**Arabidopsis thaliana At4g26910 (Dihydrolipoyllysine-residue succinyltransferase component of 2-oxoglutarate dehydrogenase complex 2, mitochondrial)**

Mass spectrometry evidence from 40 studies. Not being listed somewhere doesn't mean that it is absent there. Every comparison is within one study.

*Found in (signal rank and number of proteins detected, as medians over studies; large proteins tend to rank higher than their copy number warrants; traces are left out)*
root — #490 of 6600 (5 studies, 220 to 1300)
cultured cells — #620 of 3500 (3 studies, 240 to 1700)
shoot — #880 of 4400 (3 studies, 200 to 2700)
leaf trichomes — #620 of 940 (1 study)
leaf epidermis (Arabidopsis thaliana with Fusarium graminearum) — #1300 of 3600 (1 study)
seedling — #1500 of 5200 (10 studies, middle half 1000 to 1800)
cell suspension culture — #1500 of 4800 (1 study)
whole plant — #1700 of 4800 (4 studies, 530 to 2700)
seedling (Arabidopsis thaliana with Actinacidiphila bryophytorum) — #1200 of 2400 (1 study)
mature pollen — #1500 of 3700 (1 study)
seedling (Arabidopsis thaliana with Actinacidiphila cocklensis) — #1200 of 2400 (1 study)
dry seed — #1400 of 2800 (1 study)
leaf — #1600 of 2800 (9 studies, middle half 1200 to 1700)
leaf epidermis — #2000 of 3700 (1 study)
seed — #3800 of 7800 (1 study)

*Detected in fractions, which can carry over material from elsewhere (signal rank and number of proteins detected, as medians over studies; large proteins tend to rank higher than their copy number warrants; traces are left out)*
leaf, ammonium sulfate fraction — #300 of 1300 (1 study)
chloroplasts — #670 of 3700 (1 study)

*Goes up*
leaves of 28-day-old Arabidopsis thaliana plants; pNHP1 line vs wild type: 1.7-fold (n=3)
leaves of 28-day-old Arabidopsis thaliana plants; pNHP2 line vs wild type: 1.7-fold (n=3)
Arabidopsis thaliana Col-0 plants; nitrogen starvation vs control with nitrogen: 1.8-fold (n=4)
Arabidopsis thaliana plants; nitrogen starvation vs control with nitrogen, in atg5 knockout: 1.8-fold (n=4)
Arabidopsis thaliana plants; nitrogen starvation vs control with nitrogen, in atg7 knockout: 1.5-fold (n=4)

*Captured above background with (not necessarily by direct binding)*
streptavidin pull-downs of mitochondria from Arabidopsis thaliana root cell cultures; MTF BirA mitochondrial pull-down vs wild-type control pull-down: 2.2-fold (n=3)
mRACE affinity purifications from Arabidopsis thaliana root cultures; mRACE pull-down of MTF-labelled mitochondria vs wild-type negative control, root cultures: 2.1-fold (n=3)
mRACE affinity purifications from seedlings of Arabidopsis thaliana; mRACE pull-down of MTF-labelled mitochondria vs wild-type negative control, seedlings: 2.1-fold (n=4)
streptavidin bead pull-downs of nucleoplasmic extracts from aerial parts of 14-day-old Arabidopsis thaliana Col-0 plants; pri-miR159a stem-loop RNA pull-down vs empty beads: 2.9-fold (n=4)